Macaca fascicularis ENO2 (phosphopyruvate hydratase)

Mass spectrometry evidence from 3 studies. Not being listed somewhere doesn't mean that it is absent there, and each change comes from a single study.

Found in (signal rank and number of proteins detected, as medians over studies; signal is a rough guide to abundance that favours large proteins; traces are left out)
- cerebral cortex: no. 42 of 5300 (1 study)
- spinal cord: no. 62 of 5200 (1 study)
- cerebrospinal fluid: no. 310 of 640 (1 study)

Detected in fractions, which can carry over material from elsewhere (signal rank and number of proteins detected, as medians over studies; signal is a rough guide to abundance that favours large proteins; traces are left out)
- cerebral cortex, synaptosomes: no. 7 of 7900 (1 study)